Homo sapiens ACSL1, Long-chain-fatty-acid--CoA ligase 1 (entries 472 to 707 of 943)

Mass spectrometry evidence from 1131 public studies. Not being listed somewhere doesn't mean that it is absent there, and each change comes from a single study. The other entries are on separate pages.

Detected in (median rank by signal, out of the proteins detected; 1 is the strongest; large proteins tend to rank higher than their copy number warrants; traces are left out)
dermal microvascular endothelial cells [rank 2500 of 6700 (2 studies, 2100 to 2800)]
HD-MB03 cells [rank 2000 of 4300 (2 studies)]
Hep3B2.1-7 cells [rank 2400 of 6600 (1 study)]
stratum corneum [rank 1800 of 3500 (1 study)]
esophageal epithelium [rank 1500 of 2500 (1 study)]
T24 cells [rank 2400 of 6400 (2 studies, 2000 to 2800)]
aortic endothelial cells [rank 2400 of 6100 (2 studies, 2200 to 2500)]
anus [rank 1500 of 2600 (1 study)]
CaOV3 cells [rank 2200 of 5000 (1 study)]
CD8+ CAR-T cells [rank 2400 of 6400 (1 study)]
premotor cortex [rank 1800 of 3700 (1 study)]
dermal fibroblasts [rank 2300 of 5700 (8 studies, middle half 2000 to 2800)]
adipose tissue mast cells [rank 1700 of 3000 (1 study)]
cultured cancer cells [rank 2800 of 8300 (1 study)]
bronchial epithelial cells [rank 2300 of 5500 (1 study)]
bronchial epithelial cells (Homo sapiens with Severe acute respiratory syndrome coronavirus 2) [rank 2300 of 5400 (1 study)]
PC-3 and PC-3M cells [rank 1600 of 2600 (1 study)]
SW48 cells [rank 1800 of 3400 (1 study)]
iPSC-derived cardioids [rank 2100 of 4600 (1 study)]
ML-2 cells [rank 2400 of 5800 (1 study)]
fibroblastic foci [rank 1600 of 2700 (1 study)]
A549 cells (Homo sapiens with Simian adenovirus Y25 with Severe acute respiratory syndrome coronavirus 2) [rank 2500 of 6400 (1 study)]
OPM-2 cells [rank 2800 of 8100 (1 study)]
UM-UC-3 cells [rank 2200 of 5200 (1 study)]
olfactory bulb [rank 1800 of 3300 (1 study)]
melanoma tumor [rank 1600 of 2700 (1 study)]
HEK293 cells [rank 2600 of 6700 (38 studies, middle half 2100 to 3100)]
A375 cells [rank 2500 of 6200 (9 studies, middle half 2200 to 2800)]
mesangial cells [rank 2600 of 6800 (1 study)]
SCaBER cells [rank 2300 of 5400 (1 study)]
K562 cells [rank 2600 of 6900 (17 studies, middle half 2000 to 3200)]
N/TERT-1 keratinocytes [rank 2600 of 6900 (1 study)]
NALM-6 cells [rank 2900 of 8100 (1 study)]
U2OS cells [rank 2200 of 5000 (17 studies, middle half 1900 to 2500)]
uterine fluid [rank 1600 of 2400 (1 study)]
dentate gyrus [rank 2200 of 4900 (1 study)]
A549-ACE2 cells (Homo sapiens with Severe acute respiratory syndrome-related coronavirus) [rank 2200 of 4800 (1 study)]
AGS cells [rank 2300 of 5300 (3 studies, 1700 to 3200)]
skin mast cells [rank 1700 of 2900 (1 study)]
pluripotent stem cell-derived neurons [rank 2100 of 4100 (1 study)]
OCI cells [rank 1700 of 2900 (1 study)]
rectal cancer [rank 2000 of 4000 (1 study)]
RD cells [rank 2900 of 7700 (2 studies, 2200 to 3500)]
blood outgrowth endothelial cells [rank 3000 of 8300 (1 study)]
pancreatic duct-like organoids [rank 2400 of 5200 (2 studies, 2300 to 2400)]
NCI-H1568 cells [rank 2800 of 7200 (1 study)]
urine [rank 1600 of 2300 (1 study)]
lymphoma cell lines [rank 3100 of 9100 (1 study)]
HFF-1 cells [rank 2400 of 5400 (3 studies, 2000 to 2700)]
brain [rank 2400 of 5100 (3 studies, 1200 to 2800)]
THP-1 cells (Homo sapiens with Semliki Forest virus) [rank 2300 of 4900 (1 study)]
IMR-32 cells [rank 1900 of 3200 (1 study)]
HFFF-TERT fibroblasts [rank 2800 of 6900 (2 studies, 2700 to 2800)]
giant cell tumor of bone cells [rank 2800 of 7000 (1 study)]
iPSC-derived astrocytes [rank 2800 of 6800 (4 studies, 1800 to 4200)]
ME-1 cells [rank 2500 of 5800 (1 study)]
CuFi-5 cells [rank 2000 of 3700 (1 study)]
iPSC-derived neuronal cells [rank 2900 of 7600 (1 study)]
H1944 cells [rank 1700 of 2700 (1 study)]
colorectal adenoma [rank 2400 of 5200 (2 studies, 1500 to 3400)]
HK-2 cells [rank 2300 of 4600 (2 studies, 2000 to 2600)]
liver endothelial cells [rank 3100 of 8400 (1 study)]
PNT1A cells [rank 2500 of 5300 (1 study)]
A549-ACE2 cells [rank 2500 of 5300 (2 studies, 1900 to 3000)]
HEK293T cells [rank 2700 of 6300 (27 studies, middle half 2400 to 3000)]
D283 Med cells [rank 3400 of 9600 (1 study)]
A549 cells (Homo sapiens with Human adenovirus C serotype 5) [rank 2600 of 5600 (1 study)]
tonsil [rank 2400 of 5000 (1 study)]
C3A cells [rank 2000 of 3400 (1 study)]
brain microvascular endothelial cells [rank 2500 of 5300 (3 studies, 2300 to 4800)]
BJ fibroblasts [rank 1700 of 2500 (1 study)]
A549-ACE2 cells (Homo sapiens with Severe acute respiratory syndrome coronavirus 2) [rank 2600 of 5500 (2 studies, 2100 to 3000)]
bone marrow mesenchymal progenitor cells [rank 2100 of 3500 (1 study)]
HFFF-TERT fibroblasts (Homo sapiens with Vaccinia virus) [rank 2900 of 6900 (2 studies)]
colon [rank 2300 of 4400 (6 studies, 720 to 3100)]
HSMM-C3 cells [rank 2300 of 4100 (1 study)]
cancer cell lines [rank 2900 of 6900 (2 studies, 2700 to 3200)]
HCT-15 cells [rank 2600 of 5400 (1 study)]
cerebral organoids [rank 2700 of 5700 (6 studies, 2100 to 3600)]
MelJuSo cells [rank 2900 of 6700 (1 study)]
PC-3 cells [rank 2600 of 5200 (9 studies, middle half 2100 to 2800)]
SK-MEL-147 cells [rank 3200 of 8000 (1 study)]
fibroblasts (Homo sapiens with Murine respirovirus) [rank 3100 of 7300 (1 study)]
A431 cells [rank 3200 of 8000 (2 studies, 2500 to 3900)]
perirhinal cortex [rank 2500 of 4900 (1 study)]
endometrium [rank 2300 of 4000 (1 study)]
HaCaT cells [rank 2700 of 5800 (5 studies, 1300 to 3600)]
BEAS-2B cells [rank 2600 of 5200 (2 studies, 1600 to 3600)]
QBI-293 cells [rank 3000 of 7000 (1 study)]
C-28/I2 cells [rank 2200 of 3800 (1 study)]
DAOY cells [rank 2800 of 5900 (2 studies, 1900 to 3700)]
Tig120 fibroblasts [rank 2100 of 3500 (1 study)]
BLM cells [rank 3200 of 7700 (1 study)]
iPSC-derived midbrain dopaminergic neurons [rank 3000 of 6800 (2 studies, 2400 to 3600)]
NCI-H1975 cells [rank 2700 of 5500 (2 studies, 990 to 4400)]
UT-7 cells [rank 2800 of 5900 (1 study)]
platelets [rank 2200 of 3500 (3 studies, 1500 to 2200)]
PANC-1 cells [rank 3100 of 7200 (4 studies, 1600 to 4500)]
HCT116 cells [rank 3000 of 6700 (19 studies, middle half 2400 to 3800)]
451Lu cells [rank 2300 of 4000 (1 study)]
KURAMOCHI cells [rank 2600 of 5100 (1 study)]
ABC-1 cells [rank 2100 of 3300 (1 study)]
EA.hy926 cells [rank 3300 of 7900 (2 studies, 3200 to 3400)]
MM.1S cells [rank 3100 of 7000 (3 studies, 1100 to 4800)]
entorhinal cortex [rank 2600 of 4800 (1 study)]
keratinocytes [rank 2300 of 4000 (5 studies, 1100 to 2900)]
temporal cortex [rank 2600 of 4800 (2 studies, 2600 to 2700)]
colon goblet cells [rank 3100 of 6800 (1 study)]
SW1990 cells [rank 3200 of 7000 (1 study)]
iPSC-derived myoblasts [rank 2900 of 5700 (1 study)]
HEL cells [rank 2800 of 5500 (1 study)]
OVSAHO cells [rank 2700 of 5000 (1 study)]
cerebellum [rank 2300 of 3700 (3 studies, 2100 to 2600)]
blastocyst [rank 2900 of 5800 (1 study)]
H460 cells [rank 3100 of 6500 (1 study)]
meninges [rank 2100 of 3100 (1 study)]
T cells [rank 2600 of 4400 (5 studies, 2200 to 3700)]
NIH:OVCAR-3 cells [rank 2700 of 4900 (1 study)]
BJ-5ta cells [rank 3100 of 6400 (1 study)]
coronary artery endothelial cells [rank 2400 of 3900 (2 studies, 2000 to 2900)]
limbal epithelial stem cells [rank 2500 of 4100 (1 study)]
neuroepithelial stem cells [rank 2200 of 3200 (1 study)]
HFFF2 cells [rank 3200 of 6700 (1 study)]
Purkinje cells [rank 2300 of 3400 (1 study)]
HT-1080 cells [rank 3600 of 8200 (3 studies, 2500 to 3700)]
SK-N-SH cells (Homo sapiens with Severe acute respiratory syndrome coronavirus 2) [rank 2700 of 4600 (1 study)]
KGN cells [rank 2700 of 4600 (2 studies, 2600 to 2700)]
NCI-H1650 cells [rank 2300 of 3300 (1 study)]
mammary epithelial and breast cancer cell lines [rank 2600 of 4300 (1 study)]
IMR-90 cells [rank 3500 of 7500 (1 study)]
meibomian gland carcinoma cells [rank 2500 of 3800 (1 study)]
hepatic progenitor cells [rank 2400 of 3400 (1 study)]
Capan-2 cells [rank 2900 of 4900 (1 study)]
HPAF-II cells [rank 2900 of 4900 (1 study)]
HEK293T cells (Homo sapiens with Severe acute respiratory syndrome coronavirus 2) [rank 3000 of 5200 (1 study)]
lung microvascular endothelial cells [rank 2800 of 4600 (1 study)]
iPSC-derived cardiac cells [rank 3400 of 6800 (1 study)]
ES-2 cells [rank 2900 of 4800 (1 study)]
HPNE cells [rank 2900 of 4900 (1 study)]
KG-1 cells [rank 3200 of 6000 (1 study)]
EGI-1 cells [rank 3200 of 5800 (1 study)]
AsPC-1 cells [rank 3400 of 6700 (1 study)]
umbilical vein endothelial cells [rank 3200 of 5600 (4 studies, 1100 to 4000)]
Huh7 xenograft tumor (Homo sapiens with Mus musculus) [rank 2800 of 4400 (1 study)]
substantia nigra [rank 3000 of 5000 (2 studies, 2800 to 3300)]
HEK293 Flp-In cells [rank 3900 of 8400 (1 study)]
Flp-In 293 cells [rank 3800 of 7700 (1 study)]
endothelial colony forming cells [rank 4000 of 8300 (1 study)]
OCI-Ly1 cells [rank 3900 of 7900 (1 study)]
DU145 cells [rank 3500 of 6200 (2 studies)]
transplanted colon organoids [rank 3000 of 4700 (1 study)]
A549 cells (Homo sapiens with Influenza B virus) [rank 3200 of 5300 (1 study)]
Jurkat cells [rank 3800 of 7100 (10 studies, middle half 3100 to 4400)]
telencephalic organoids [rank 3500 of 5900 (1 study)]
lentoid bodies [rank 4200 of 8700 (1 study)]
H1299 cells [rank 4000 of 7500 (2 studies, 3000 to 5100)]
A2780 cells [rank 4100 of 7600 (2 studies, 3500 to 4600)]
Ewing sarcoma xenograft tumors (Homo sapiens with Mus musculus) [rank 3500 of 5600 (1 study)]
neurons [rank 3600 of 5800 (1 study)]
NCI-H2030 cells [rank 3700 of 6200 (1 study)]
HaCaT cells (Homo sapiens with Human alphaherpesvirus 1) [rank 3600 of 5800 (1 study)]
MD55A3 cells [rank 4200 of 7700 (1 study)]
SET-2 cells [rank 3700 of 5900 (1 study)]
SW620 cells [rank 4000 of 6800 (3 studies, 2200 to 4000)]
embryonic stem cells [rank 4400 of 8000 (2 studies)]
trophectoderm-like cells [rank 4600 of 8600 (1 study)]
RCC4 cells [rank 4000 of 6300 (1 study)]
embryoid bodies [rank 4300 of 7200 (1 study)]
pluripotent stem cells [rank 3800 of 5600 (1 study)]
iPSC-derived endothelial cells [rank 4200 of 6700 (1 study)]
double-positive cells [rank 4000 of 5800 (1 study)]
induced pluripotent stem cells [rank 4700 of 7500 (4 studies, 3100 to 5600)]
TIG-3 cells [rank 4400 of 6700 (1 study)]
mammary xenograft tumor (Homo sapiens with Mus musculus) [rank 4900 of 8100 (1 study)]

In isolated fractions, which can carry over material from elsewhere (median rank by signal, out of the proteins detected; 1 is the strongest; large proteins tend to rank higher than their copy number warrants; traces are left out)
adipocytes, mitochondria [rank 3 of 2000 (1 study)]
liver, microsomes [rank 10 of 3800 (1 study)]
liver, low-speed pellet [rank 18 of 3600 (1 study)]
breast adipose tissue, extracellular vesicles [rank 37 of 2300 (1 study)]
adipocytes, extracellular vesicles [rank 26 of 920 (1 study)]
retinal pigment epithelium, mitochondria-enriched fraction [rank 97 of 4100 (1 study)]
THP-1 macrophages, lipid droplets [rank 75 of 1600 (1 study)]
kidney tubulointerstitium, cellular fraction [rank 86 of 2000 (1 study)]
metastatic melanoma tissue, extracellular vesicles [rank 160 of 6000 (1 study)]
liver, RIPA-soluble fraction [rank 110 of 2200 (1 study)]
skeletal muscle, mitochondria-enriched fraction [rank 81 of 1100 (1 study)]
glomerulus, cellular fraction [rank 140 of 2300 (1 study)]
bone marrow, extracellular vesicles [rank 92 of 950 (1 study)]
omentum, extracellular matrix [rank 96 of 730 (1 study)]
kidney tubulointerstitium, extracellular matrix-enriched fraction [rank 160 of 1500 (1 study)]
MOLM-13 cells, mitochondria [rank 200 of 2100 (1 study)]
pancreatic stellate cells, cell surface [rank 180 of 1800 (1 study)]
liver, S9 fraction [rank 150 of 850 (1 study)]
HepaRG cells, culture medium [rank 130 of 640 (1 study)]
P493-6 cells, membranes [rank 310 of 2700 (1 study)]
SUM159PT cells, lipid droplets [rank 150 of 620 (1 study)]
MIA PaCa-2 cells, cell surface [rank 260 of 1300 (1 study)]
glomerulus, extracellular matrix-enriched fraction [rank 250 of 1100 (1 study)]
liver, RIPA-insoluble fraction [rank 300 of 1600 (1 study)]
RT4 cells, amyloid fraction [rank 280 of 1300 (1 study)]
SK-BR-3 cells, membranes [rank 410 of 2500 (1 study)]
SHEP21N cells, membranes [rank 520 of 3200 (1 study)]
HEK293 cells, mitochondria [rank 810 of 6900 (3 studies, 590 to 1700)]
PC-3 cells, membranes [rank 710 of 4600 (1 study)]
K562 cells, mitochondria [rank 630 of 3100 (1 study)]
U2OS cells, mitochondria [rank 520 of 2100 (1 study)]
HEK293T cells, REEP5-positive ER membrane vesicles [rank 700 of 3700 (1 study)]
appendix, lysosome-enriched fraction [rank 570 of 2100 (1 study)]
PNT2 cells, membranes [rank 680 of 3000 (1 study)]
BEAS-2B cells, cytoplasm [rank 780 of 3800 (1 study)]
PC-3 cells, extracellular vesicles [rank 750 of 3600 (1 study)]
iPSC-derived cortical neurons, insoluble fraction [rank 730 of 3200 (1 study)]
bronchial epithelial cells, mucus [rank 860 of 4000 (1 study)]
LNCaP cells, extracellular vesicles [rank 850 of 3800 (1 study)]
HAP1 cells, mitochondria [rank 720 of 2700 (1 study)]
nasal epithelial cells, mucus [rank 870 of 4000 (1 study)]
ARPE-19 cells, late endosomes [rank 680 of 2400 (1 study)]
myoblasts, membranes [rank 800 of 3000 (1 study)]
engineered vascular tissue, ECM-enriched extract (guanidine) [rank 1300 of 7800 (1 study)]
IMR-5 cells, plasma membrane [rank 1100 of 4500 (1 study)]
K562 cells, lysosomal insoluble fraction [rank 960 of 3600 (1 study)]
neuroblastoma xenograft, plasma membrane [rank 1100 of 4300 (1 study)]
engineered vascular tissue, soluble extract [rank 1500 of 8100 (1 study)]
A549 cells, early endosomes (Homo sapiens with Influenza A virus) [rank 1500 of 7400 (1 study)]
A549 cells, late endosomes (Homo sapiens with Influenza A virus) [rank 1500 of 7200 (1 study)]
SK-N-AS cells, plasma membrane [rank 1200 of 4400 (1 study)]
SK-N-BE(2)-C cells, plasma membrane [rank 1300 of 4900 (1 study)]
retina, RIPA buffer extract [rank 1300 of 4600 (1 study)]
Huh7 cells, cytoplasm [rank 1400 of 5700 (1 study)]
HEK293F cells, cytoplasm [rank 1500 of 5700 (1 study)]
fibroblasts, organelles [rank 1700 of 6700 (1 study)]
spinal cord, synaptoneurosomes [rank 1500 of 5500 (1 study)]
K562 cells, NP-40-soluble fraction [rank 1600 of 5400 (1 study)]
foreskin fibroblasts, cytoplasm [rank 1700 of 5900 (1 study)]
fibroblasts, organelles (Homo sapiens with Murine respirovirus) [rank 1800 of 6700 (1 study)]
glioblastoma cells, mitochondria-associated membranes [rank 2000 of 7500 (1 study)]
angular gyrus, sarkosyl-insoluble fraction [rank 2100 of 7500 (1 study)]